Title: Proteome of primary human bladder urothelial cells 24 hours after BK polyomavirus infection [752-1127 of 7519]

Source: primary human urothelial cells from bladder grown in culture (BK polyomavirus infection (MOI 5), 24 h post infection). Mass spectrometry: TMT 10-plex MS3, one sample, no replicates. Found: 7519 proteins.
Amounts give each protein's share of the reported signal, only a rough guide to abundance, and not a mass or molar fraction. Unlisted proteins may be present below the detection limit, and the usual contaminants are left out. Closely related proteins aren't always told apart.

gene	share (%)
PSPC1	0.029
MOV10	0.029
UPF2	0.029
CCN1	0.029
ANKHD1	0.029
POLR2B	0.029
PDIA6	0.029
PFKL	0.029
SEC23IP	0.029
AKAP13	0.029
RACK1	0.029
PRPF19	0.029
MTDH	0.029
PBRM1	0.029
STOML2	0.029
EFEMP1	0.029
PHB2	0.028
BIRC6	0.028
GTPBP4	0.028
PTPN11	0.028
ZNF638	0.028
MAT2A	0.028
LRRC59	0.028
SEPTIN7	0.028
INF2	0.028
PKP2	0.028
SMARCC2	0.028
PARK7	0.028
SMARCA4	0.028
EIF4A3	0.028
PPP1R13L	0.028
XDH	0.028
REPS1	0.028
FH	0.028
PXN	0.028
MTAP	0.028
MTHFD1L	0.028
PMPCA	0.028
SWAP70	0.028
TRIM16	0.028
ARHGEF12	0.028
IARS2	0.028
STAU1	0.028
TMF1	0.028
P4HA1	0.028
EHBP1	0.028
NAA10	0.028
UTRN	0.028
RAB3GAP1	0.028
SMARCA1	0.028
RUVBL1	0.028
ELP1	0.028
ZC3H14	0.028
BUB3	0.027
LMNB1	0.027
DYNC1LI2	0.027
MAOA	0.027
ARID1A	0.027
ARHGAP35	0.027
NBAS	0.027
LDLR	0.027
HNRNPF	0.027
PFAS	0.027
RPL37A	0.027
CEP170B	0.027
SEC16A	0.027
PLCB3	0.027
WDR3	0.027
IRF6	0.027
POLR3A	0.027
NUDT5	0.027
RPAP3	0.027
PNP	0.027
LUC7L2	0.027
MCM6	0.027
TMEM214	0.027
UQCRC1	0.027
RAB3GAP2	0.027
VWA8	0.027
DDX27	0.027
CDC37	0.027
ACSL1	0.027
RPS16	0.027
PITPNB	0.027
YLPM1	0.027
PTMA	0.027
SGPL1	0.027
LAP3	0.027
MYO9B	0.026
ERH	0.026
RPSA	0.026
TTLL12	0.026
NUP155	0.026
HK2	0.026
EFL1	0.026
PPFIBP1	0.026
PTPN13	0.026
SEC63	0.026
CUL4B	0.026
PLIN3	0.026
SMARCC1	0.026
SNX1	0.026
KIAA1671	0.026
COTL1	0.026
PARP14	0.026
ACTR3	0.026
CACYBP	0.026
COPS2	0.026
CPNE1	0.026
NFXL1	0.026
SRP54	0.026
ME2	0.026
LAMB1	0.026
GPD2	0.026
CDC42BPB	0.026
AIMP1	0.026
UFL1	0.026
TAF15	0.026
DSG3	0.026
KLC2	0.026
DDX18	0.026
CSTB	0.026
PAK2	0.026
ADNP	0.026
ALDH4A1	0.026
PPP4R1	0.026
YTHDC1	0.026
EPS15	0.026
ALDH9A1	0.026
ATP6V1B2	0.026
ME1	0.026
NUP93	0.026
CTSH	0.026
EHD2	0.026
SUPT5H	0.026
POR	0.026
ENAH	0.026
ZMYND8	0.026
SSH3	0.026
EXOC1	0.026
ATP5PO	0.026
PAK4	0.026
CCAR1	0.026
DPP9	0.026
VBP1	0.025
STAT3	0.025
PC	0.025
S100A10	0.025
POGZ	0.025
PSMA4	0.025
GOT1	0.025
PRXL2A	0.025
BZW2	0.025
LAMC1	0.025
DHX29	0.025
CA2	0.025
SART3	0.025
USP15	0.025
TOP2A	0.025
HGS	0.025
PRKAA1	0.025
ADK	0.025
TRIO	0.025
PTPN23	0.025
YWHAB	0.025
ANXA6	0.025
MCM4	0.025
EIF2AK2	0.025
ARHGAP5	0.025
GBE1	0.025
DNMT1	0.025
YBX3	0.025
CCDC47	0.025
ALDH3A2	0.025
POLR1B	0.025
TXNDC5	0.025
SEC24D	0.025
SETX	0.025
OSBP	0.025
SAFB2	0.025
BLVRB	0.025
RPA1	0.025
RAC1	0.025
PIK3C2A	0.025
ANXA11	0.025
SLC25A24	0.025
CAPRIN1	0.025
STXBP2	0.025
LAMA5	0.025
ADH5	0.025
CHMP4B	0.025
G3BP2	0.025
RPL15	0.025
EIF4G3	0.025
ITPR2	0.025
PTK2	0.024
COPS4	0.024
AFG2A	0.024
PTPN1	0.024
ZFR	0.024
RPS21	0.024
POLDIP3	0.024
RBM14	0.024
BCR	0.024
HSPE1	0.024
SDHA	0.024
YBX1	0.024
IDH3B	0.024
MYH11	0.024
PRMT5	0.024
EPS15L1	0.024
SPTBN2	0.024
TCEA1	0.024
RAP1GDS1	0.024
PES1	0.024
GOPC	0.024
CBX3	0.024
MAPK1	0.024
INTS1	0.024
GCC2	0.024
GSTO1	0.024
TBCA	0.024
TTC1	0.024
RBBP4	0.024
VPS11	0.024
SMTN	0.024
CHD1	0.024
RBM28	0.024
DNTTIP2	0.024
EML4	0.024
THOC2	0.024
BAIAP2L1	0.024
SH3GL1	0.024
THOP1	0.024
ERLIN2	0.024
SART1	0.023
RAB11FIP5	0.023
AP2M1	0.023
BRD4	0.023
USP24	0.023
CDK11B	0.023
MAN2A1	0.023
ANK3	0.023
API5	0.023
ZC3H15	0.023
SUGP2	0.023
MIF	0.023
CHMP2A	0.023
FBL	0.023
TASOR	0.023
EEF1B2	0.023
TRRAP	0.023
TSR1	0.023
HTATSF1	0.023
PHB1	0.023
DKC1	0.023
ALDH7A1	0.023
GRIPAP1	0.023
STK24	0.023
NEMF	0.023
DOCK7	0.023
USP4	0.023
FARSA	0.023
CUL3	0.023
RAB11FIP1	0.023
NNT	0.023
MDC1	0.023
MCM2	0.023
PSMC6	0.023
STOM	0.023
SCP2	0.023
CC2D1A	0.023
KDM3B	0.023
HOOK3	0.023
EHBP1L1	0.023
PRKAR2A	0.023
CENPF	0.023
FDPS	0.023
ASH2L	0.023
NOP14	0.023
PCM1	0.023
PPP5C	0.023
EMC1	0.023
GRPEL1	0.023
SUCLG1	0.023
NOL8	0.023
GOLGA2	0.023
CARMIL1	0.023
RPL18	0.023
MEAK7	0.023
DDT	0.023
SAR1B	0.023
RSF1	0.023
PPA2	0.023
NUP133	0.023
ACTBL2	0.023
ATL3	0.023
TRIOBP	0.023
FADS2	0.023
PUM3	0.023
NAPG	0.023
STK10	0.023
SRP9	0.023
RNF40	0.023
DNAJC7	0.023
PLAA	0.023
EFHD2	0.023
UBE3A	0.022
HERC2	0.022
CPSF1	0.022
SH3PXD2B	0.022
ESRP1	0.022
EIF3J	0.022
METAP1	0.022
SEC14L2	0.022
ANXA7	0.022
DYNC1I2	0.022
GNB2	0.022
POLR1C	0.022
SUCLA2	0.022
PNPT1	0.022
XRN1	0.022
USP47	0.022
AHSA1	0.022
ACO1	0.022
SERPINB6	0.022
ERAP1	0.022
PSMB1	0.022
ANLN	0.022
TACC2	0.022
MAP7D1	0.022
APEH	0.022
SACM1L	0.022
GPATCH8	0.022
SNRPA1	0.022
NUP50	0.022
NT5E	0.022
HP1BP3	0.022
CLPX	0.022
EXOC7	0.022
HADH	0.022
DBN1	0.022
LEMD3	0.022
PPP2R2A	0.022
ASPH	0.022
GNL3	0.022
ERP29	0.022
EIF4H	0.022
SET	0.022
RPLP2	0.022
MAPRE1	0.022
PIR	0.022
TRMT10C	0.022
VCPIP1	0.022
RPS18	0.022
ADAM9	0.022
ZNF622	0.022
DBNL	0.022
TPX2	0.022
VLDLR	0.022
EIF4E	0.022
COG4	0.022
UACA	0.022
ENSA	0.022
RALB	0.022
GFM1	0.022
PAPOLA	0.022
TRIP12	0.022
SNW1	0.022
HNRNPDL	0.022
TRIP4	0.022
ARHGAP10	0.022
DHRS9	0.022
NDUFS8	0.022
ATP2B1	0.022
CLUH	0.022